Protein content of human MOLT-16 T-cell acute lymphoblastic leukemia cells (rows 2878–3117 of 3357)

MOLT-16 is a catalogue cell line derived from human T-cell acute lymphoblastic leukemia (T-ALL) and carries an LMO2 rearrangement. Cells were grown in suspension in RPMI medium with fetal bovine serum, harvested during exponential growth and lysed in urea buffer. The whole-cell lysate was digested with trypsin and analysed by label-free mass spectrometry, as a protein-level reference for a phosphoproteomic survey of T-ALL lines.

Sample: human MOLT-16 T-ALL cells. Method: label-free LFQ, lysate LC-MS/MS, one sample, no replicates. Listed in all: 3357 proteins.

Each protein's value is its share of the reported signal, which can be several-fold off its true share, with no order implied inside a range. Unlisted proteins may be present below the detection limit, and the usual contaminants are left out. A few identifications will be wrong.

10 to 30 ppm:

| gene name | accession | name |
| --- | --- | --- |
| ABCC1/ABCC3 | P33527 | Multidrug resistance-associated protein 1 |
| ANAPC5 | Q9UJX4 | Anaphase-promoting complex subunit 5 |
| ARID2 | Q68CP9 | AT-rich interactive domain-containing protein 2 |
| BRAT1 | Q6PJG6 | Integrator complex assembly factor BRAT1 |
| BTAF1 | O14981 | TATA-binding protein-associated factor 172 |
| BUB1 | O43683 | Mitotic checkpoint serine/threonine-protein kinase BUB1 |
| CD247 | P20963 | T-cell surface glycoprotein CD3 zeta chain |
| CKS2 | P33552 | Cyclin-dependent kinases regulatory subunit 2 |
| DIP2B/DIP2A | Q9P265 | Disco-interacting protein 2 homolog B |
| DMAP1 | Q9NPF5 | DNA methyltransferase 1-associated protein 1 |
| GM2A | P17900 | Ganglioside GM2 activator |
| GOLGA2 | Q08379 | Golgin subfamily A member 2 |
| GPT2 | Q8TD30 | Alanine aminotransferase 2 |
| INTS11 | Q5TA45 | Integrator complex subunit 11 |
| LEMD3 | Q9Y2U8 | Inner nuclear membrane protein Man1 |
| LIN7C/LIN7A/LIN7B | Q9NUP9 | Protein lin-7 homolog C |
| LRWD1 | Q9UFC0 | Leucine-rich repeat and WD repeat-containing protein 1 |
| MIPEP | Q99797 | Mitochondrial intermediate peptidase |
| NCAPG2 | Q86XI2 | Condensin-2 complex subunit G2 |
| NUDCD3 | Q8IVD9 | NudC domain-containing protein 3 |
| PEF1 | Q9UBV8 | Peflin |
| PICALM/SNAP91 | Q13492 | Phosphatidylinositol-binding clathrin assembly protein |
| RIMOC1 | A6NDU8 | RAB7A-interacting MON1-CCZ1 complex subunit 1 |
| RIOX2 | Q8IUF8 | Ribosomal oxygenase 2 |
| RNF138 | Q8WVD3 | E3 ubiquitin-protein ligase RNF138 |
| SLC16A3 | O15427 | Monocarboxylate transporter 4 |
| SRFBP1 | Q8NEF9 | Serum response factor-binding protein 1 |
| STOM | P27105 | Stomatin |
| TMEM209 | Q96SK2 | Transmembrane protein 209 |
| TPMT | P51580 | Thiopurine S-methyltransferase |
| USP19 | O94966 | Ubiquitin carboxyl-terminal hydrolase 19 |

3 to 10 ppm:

| symbol | accession | description |
| --- | --- | --- |
| ACBD7 | Q8N6N7 | Acyl-CoA-binding domain-containing protein 7 |
| ACTR10 | Q9NZ32 | Actin-related protein 10 |
| ACY1 | Q03154 | Aminoacylase-1 |
| ADPGK | Q9BRR6 | ADP-dependent glucokinase |
| AKT2/AKT3 | P31751 | RAC-beta serine/threonine-protein kinase |
| AP1G2 | O75843 | AP-1 complex subunit gamma-like 2 |
| APOO | Q9BUR5 | MICOS complex subunit MIC26 |
| ARAP1 | Q96P48 | Arf-GAP with Rho-GAP domain, ANK repeat and PH domain-containing protein 1 |
| ARHGAP9 | Q9BRR9 | Rho GTPase-activating protein 9 |
| ARMCX3 | Q9UH62 | Armadillo repeat-containing X-linked protein 3 |
| ARNT | P27540 | Aryl hydrocarbon receptor nuclear translocator |
| ASPSCR1 | Q9BZE9 | Tether containing UBX domain for GLUT4 |
| ATF7IP | Q6VMQ6 | Activating transcription factor 7-interacting protein 1 |
| ATM | Q13315 | Serine-protein kinase ATM |
| ATP11B | Q9Y2G3 | Phospholipid-transporting ATPase IF |
| ATP1A3 | P13637 | Sodium/potassium-transporting ATPase subunit alpha-3 |
| BROX | Q5VW32 | BRO1 domain-containing protein BROX |
| BUD23 | O43709 | 18S rRNA (guanine-N(7))-methyltransferase |
| C19orf53 | Q9UNZ5 | Leydig cell tumor 10 kDa protein homolog |
| C5orf22 | Q49AR2 | UPF0489 protein C5orf22 |
| CAMK2D | Q13557 | Calcium/calmodulin-dependent protein kinase type II subunit delta |
| CASP10 | Q92851 | Caspase-10 |
| CCZ1/CCZ1B | P86791 | Vacuolar fusion protein CCZ1 homolog |
| CD320 | Q9NPF0 | CD320 antigen |
| CD6 | P30203 | T-cell differentiation antigen CD6 |
| CDC23 | Q9UJX2 | Cell division cycle protein 23 homolog |
| CDC45 | O75419 | Cell division control protein 45 homolog |
| CDK12 | Q9NYV4 | Cyclin-dependent kinase 12 |
| CDK4 | P11802 | Cyclin-dependent kinase 4 |
| CDK7/DCLK3 | P50613 | Cyclin-dependent kinase 7 |
| CDS2 | O95674 | Phosphatidate cytidylyltransferase 2 |
| CHD8 | Q9HCK8 | Chromodomain-helicase-DNA-binding protein 8 |
| CHP1 | Q99653 | Calcineurin B homologous protein 1 |
| CHUK | O15111 | Inhibitor of nuclear factor kappa-B kinase subunit alpha |
| CIT | O14578 | Citron Rho-interacting kinase |
| COMMD4 | Q9H0A8 | COMM domain-containing protein 4 |
| CPSF4/CPSF4L | O95639 | Cleavage and polyadenylation specificity factor subunit 4 |
| CRELD2 | Q6UXH1 | Protein disulfide isomerase CRELD2 |
| CSNK1D | P48730 | Casein kinase I isoform delta |
| CYTH1/CYTH2/CYTH3 | Q15438 | Cytohesin-1 |
| DCTN6 | O00399 | Dynactin subunit 6 |
| DDA1 | Q9BW61 | DET1- and DDB1-associated protein 1 |
| DGLUCY | Q7Z3D6 | D-glutamate cyclase, mitochondrial |
| DHX37 | Q8IY37 | Probable ATP-dependent RNA helicase DHX37 |
| DICER1 | Q9UPY3 | Endoribonuclease Dicer |
| DNAJB12 | Q9NXW2 | DnaJ homolog subfamily B member 12 |
| DNAJC5 | Q9H3Z4 | DnaJ homolog subfamily C member 5 |
| DPP9 | Q86TI2 | Dipeptidyl peptidase 9 |
| ELOA | Q14241 | Elongin-A |
| ELOVL1 | Q9BW60 | Very long chain fatty acid elongase 1 |
| EXOC8 | Q8IYI6 | Exocyst complex component 8 |
| FAHD1 | Q6P587 | Oxaloacetate tautomerase FAHD1, mitochondrial |
| FAS | P25445 | Tumor necrosis factor receptor superfamily member 6 |
| FBXO7 | Q9Y3I1 | F-box only protein 7 |
| FHOD1 | Q9Y613 | FH1/FH2 domain-containing protein 1 |
| FLOT2 | Q14254 | Flotillin-2 |
| FN3KRP | Q9HA64 | Ketosamine-3-kinase |
| FNTB | P49356 | Protein farnesyltransferase subunit beta |
| GADD45GIP1 | Q8TAE8 | Large ribosomal subunit protein mL64 |
| GINS2 | Q9Y248 | DNA replication complex GINS protein PSF2 |
| GLIPR2 | Q9H4G4 | Golgi-associated plant pathogenesis-related protein 1 |
| GLTP | Q9NZD2 | Glycolipid transfer protein |
| GMPPA | Q96IJ6 | Mannose-1-phosphate guanylyltransferase regulatory subunit alpha |
| GNA15 | P30679 | Guanine nucleotide-binding protein subunit alpha-15 |
| GNAQ | P50148 | Guanine nucleotide-binding protein G(q) subunit alpha |
| GNB4 | Q9HAV0 | Guanine nucleotide-binding protein subunit beta-4 |
| GNG10/DNAJC25 | P50151 | Guanine nucleotide-binding protein G(I)/G(S)/G(O) subunit gamma-10 |
| GPX1 | P07203 | Glutathione peroxidase 1 |
| GRK3 | P35626 | G protein-coupled receptor kinase 3 |
| HARS2 | P49590 | Histidine--tRNA ligase, mitochondrial |
| HAUS6 | Q7Z4H7 | HAUS augmin-like complex subunit 6 |
| HECTD3 | Q5T447 | E3 ubiquitin-protein ligase HECTD3 |
| HMMR | O75330 | Hyaluronan mediated motility receptor |
| HPF1 | Q9NWY4 | Histone PARylation factor 1 |
| HTT | P42858 | Huntingtin |
| INPP4A | Q96PE3 | Inositol polyphosphate-4-phosphatase type I A |
| INTS7 | Q9NVH2 | Integrator complex subunit 7 |
| JAK3 | P52333 | Tyrosine-protein kinase JAK3 |
| KNOP1 | Q1ED39 | Lysine-rich nucleolar protein 1 |
| KNTC1 | P50748 | Kinetochore-associated protein 1 |
| KTI12 | Q96EK9 | Protein KTI12 homolog |
| LDAH | Q9H6V9 | Lipid droplet-associated hydrolase |
| LNPK | Q9C0E8 | Endoplasmic reticulum junction formation protein lunapark |
| LPCAT1 | Q8NF37 | Lysophosphatidylcholine acyltransferase 1 |
| LTV1 | Q96GA3 | Protein LTV1 homolog |
| LYPLAL1 | Q5VWZ2 | Lysophospholipase-like protein 1 |
| LYSMD2/LYSMD1 | Q8IV50 | LysM and putative peptidoglycan-binding domain-containing protein 2 |
| MAIP1 | Q8WWC4 | m-AAA protease-interacting protein 1, mitochondrial |
| MARK2 | Q7KZI7 | Serine/threonine-protein kinase MARK2 |
| MCAT | Q8IVS2 | Malonyl-CoA-acyl carrier protein transacylase, mitochondrial |
| MDP1 | Q86V88 | Magnesium-dependent phosphatase 1 |
| MECP2 | P51608 | Methyl-CpG-binding protein 2 |
| MED11 | Q9P086 | Mediator of RNA polymerase II transcription subunit 11 |
| MED17 | Q9NVC6 | Mediator of RNA polymerase II transcription subunit 17 |
| MED29 | Q9NX70 | Mediator of RNA polymerase II transcription subunit 29 |
| METTL1 | Q9UBP6 | tRNA (guanine-N(7)-)-methyltransferase |
| METTL13 | Q8N6R0 | eEF1A lysine and N-terminal methyltransferase |
| METTL16 | Q86W50 | RNA N(6)-adenosine-methyltransferase METTL16 |
| MIA3 | Q5JRA6 | Transport and Golgi organization protein 1 homolog |
| MICOS13 | Q5XKP0 | MICOS complex subunit MIC13 |
| MMAB | Q96EY8 | Corrinoid adenosyltransferase MMAB |
| MRM3 | Q9HC36 | rRNA methyltransferase 3, mitochondrial |
| MRPL28 | Q13084 | Large ribosomal subunit protein bL28m |
| MRPL32 | Q9BYC8 | Large ribosomal subunit protein bL32m |
| MRPL44 | Q9H9J2 | Large ribosomal subunit protein mL44 |
| MRPS18A | Q9NVS2 | Large ribosomal subunit protein mL66 |
| MRPS21 | P82921 | Small ribosomal subunit protein bS21m |
| MRPS33 | Q9Y291 | Small ribosomal subunit protein mS33 |
| MTA3 | Q9BTC8 | Metastasis-associated protein MTA3 |
| MYO9B | Q13459 | Unconventional myosin-IXb |
| NBAS | A2RRP1 | NBAS subunit of NRZ tethering complex |
| NDC1 | Q9BTX1 | Nucleoporin NDC1 |
| NDE1/NDEL1 | Q9NXR1 | Nuclear distribution protein nudE homolog 1 |
| NDUFA12 | Q9UI09 | NADH dehydrogenase [ubiquinone] 1 alpha subcomplex subunit 12 |
| NDUFS5 | O43920 | NADH dehydrogenase [ubiquinone] iron-sulfur protein 5 |
| NEDD1 | Q8NHV4 | Protein NEDD1 |
| NEMF | O60524 | Ribosome quality control complex subunit NEMF |
| NKAP/NKAPL | Q8N5F7 | NF-kappa-B-activating protein |
| NLN | Q9BYT8 | Neurolysin, mitochondrial |
| NMRAL1 | Q9HBL8 | NmrA-like family domain-containing protein 1 |
| NRBP1 | Q9UHY1 | Nuclear receptor-binding protein |
| NSL1 | Q96IY1 | Kinetochore-associated protein NSL1 homolog |
| NTHL1 | P78549 | Endonuclease III-like protein 1 |
| NUBP1/ADGB | P53384 | Cytosolic Fe-S cluster assembly factor NUBP1 |
| ORC4 | O43929 | Origin recognition complex subunit 4 |
| ORMDL3/ORMDL1 | Q8N138 | ORM1-like protein 3 |
| OXSM | Q9NWU1 | 3-oxoacyl-[acyl-carrier-protein] synthase, mitochondrial |
| PACS1 | Q6VY07 | Phosphofurin acidic cluster sorting protein 1 |
| PAK1IP1 | Q9NWT1 | p21-activated protein kinase-interacting protein 1 |
| PANK4 | Q9NVE7 | 4'-phosphopantetheine phosphatase |
| PATL1 | Q86TB9 | Protein PAT1 homolog 1 |
| PIGK | Q92643 | GPI-anchor transamidase |
| PINX1/SOX7 | Q96BK5 | PIN2/TERF1-interacting telomerase inhibitor 1 |
| PLCG2 | P16885 | 1-phosphatidylinositol 4,5-bisphosphate phosphodiesterase gamma-2 |
| PMM2 | O15305 | Phosphomannomutase 2 |
| PNKP | Q96T60 | Bifunctional polynucleotide phosphatase/kinase |
| POLR1B | Q9H9Y6 | DNA-directed RNA polymerase I subunit RPA2 |
| POLR3C | Q9BUI4 | DNA-directed RNA polymerase III subunit RPC3 |
| POR | P16435 | NADPH--cytochrome P450 reductase |
| POU2F1/POU2F2/POU2F3 | P14859 | POU domain, class 2, transcription factor 1 |
| PPIP5K2/PPIP5K1 | O43314 | Inositol hexakisphosphate and diphosphoinositol-pentakisphosphate kinase 2 |
| PPP4R1 | Q8TF05 | Serine/threonine-protein phosphatase 4 regulatory subunit 1 |
| PRF1 | P14222 | Perforin-1 |
| PRKAB1 | Q9Y478 | 5'-AMP-activated protein kinase subunit beta-1 |
| Q6ZSR9 | Q6ZSR9 | Uncharacterized protein FLJ45252 |
| RAMAC | Q9BTL3 | RNA guanine-N7 methyltransferase activating subunit |
| RBM5 | P52756 | RNA-binding protein 5 |
| RBM6 | P78332 | RNA-binding protein 6 |
| REEP5 | Q00765 | Receptor expression-enhancing protein 5 |
| REXO2 | Q9Y3B8 | Oligoribonuclease, mitochondrial |
| RMC1 | Q96DM3 | Regulator of MON1-CCZ1 complex |
| RMDN3 | Q96TC7 | Regulator of microtubule dynamics protein 3 |
| RNASET2 | O00584 | Ribonuclease T2 |
| RNF214 | Q8ND24 | RING finger protein 214 |
| RNGTT | O60942 | mRNA-capping enzyme |
| ROCK2 | O75116 | Rho-associated protein kinase 2 |
| RPS19BP1 | Q86WX3 | Active regulator of SIRT1 |
| RRAGC/RRAGD | Q9HB90 | Ras-related GTP-binding protein C |
| RWDD4 | Q6NW29 | RWD domain-containing protein 4 |
| SCLY | Q96I15 | Selenocysteine lyase |
| SCRIB | Q14160 | Protein scribble homolog |
| SEC11C | Q9BY50 | Signal peptidase complex catalytic subunit SEC11C |
| SEL1L | Q9UBV2 | Protein sel-1 homolog 1 |
| SFSWAP | Q12872 | Splicing factor, suppressor of white-apricot homolog |
| SHC1/SHC2 | P29353 | SHC-transforming protein 1 |
| SIRT5 | Q9NXA8 | NAD-dependent protein deacylase sirtuin-5, mitochondrial |
| SLAIN2 | Q9P270 | SLAIN motif-containing protein 2 |
| SLBP | Q14493 | Histone RNA hairpin-binding protein |
| SLC35A4 | L0R6Q1 | SLC35A4 upstream open reading frame protein |
| SLC4A7 | Q9Y6M7 | Sodium bicarbonate cotransporter 3 |
| SMAP2 | Q8WU79 | Stromal membrane-associated protein 2 |
| SNAPIN | O95295 | SNARE-associated protein Snapin |
| SPC25 | Q9HBM1 | Kinetochore protein Spc25 |
| SPEN | Q96T58 | Msx2-interacting protein |
| SPOUT1 | Q5T280 | 28S rRNA (uridine-N(3))-methyltransferase |
| STAT6 | P42226 | Signal transducer and activator of transcription 6 |
| STING1 | Q86WV6 | Stimulator of interferon genes protein |
| STK17B | O94768 | Serine/threonine-protein kinase 17B |
| STK38 | Q15208 | Serine/threonine-protein kinase 38 |
| STRIP1/STRIP2 | Q5VSL9 | Striatin-interacting protein 1 |
| STX8 | Q9UNK0 | Syntaxin-8 |
| TAP2 | Q03519 | Antigen peptide transporter 2 |
| TBC1D10B | Q4KMP7 | TBC1 domain family member 10B |
| TBC1D13 | Q9NVG8 | TBC1 domain family member 13 |
| TBC1D24 | Q9ULP9 | TBC1 domain family member 24 |
| TLK1 | Q9UKI8 | Serine/threonine-protein kinase tousled-like 1 |
| TMED3 | Q9Y3Q3 | Transmembrane emp24 domain-containing protein 3 |
| TRAPPC1 | Q9Y5R8 | Trafficking protein particle complex subunit 1 |
| TRAPPC11 | Q7Z392 | Trafficking protein particle complex subunit 11 |
| TRIAP1 | O43715 | TP53-regulated inhibitor of apoptosis 1 |
| TSPAN14 | Q8NG11 | Tetraspanin-14 |
| TTC27 | Q6P3X3 | Tetratricopeptide repeat protein 27 |
| TTF1 | Q15361 | Transcription termination factor 1 |
| TTF2 | Q9UNY4 | Transcription termination factor 2 |
| TWF1 | Q12792 | Twinfilin-1 |
| UBFD1 | O14562 | Ubiquitin domain-containing protein UBFD1 |
| UPF3B | Q9BZI7 | Regulator of nonsense transcripts 3B |
| URB2 | Q14146 | Unhealthy ribosome biogenesis protein 2 homolog |
| USP3 | Q9Y6I4 | Ubiquitin carboxyl-terminal hydrolase 3 |
| USP36 | Q9P275 | Ubiquitin carboxyl-terminal hydrolase 36 |
| UTRN | P46939 | Utrophin |
| VAC14 | Q08AM6 | Protein VAC14 homolog |
| VAMP7 | P51809 | Vesicle-associated membrane protein 7 |
| VGLL4 | Q14135 | Transcription cofactor vestigial-like protein 4 |
| WRNIP1 | Q96S55 | ATPase WRNIP1 |
| ZC3H13 | Q5T200 | Zinc finger CCCH domain-containing protein 13 |
| ZFP91 | Q96JP5 | E3 ubiquitin-protein ligase ZFP91 |
| ZNF24 | P17028 | Zinc finger protein 24 |
| ZNG1A/ZNG1B/ZNG1E/… | Q9BRT8 | Zinc-regulated GTPase metalloprotein activator 1A |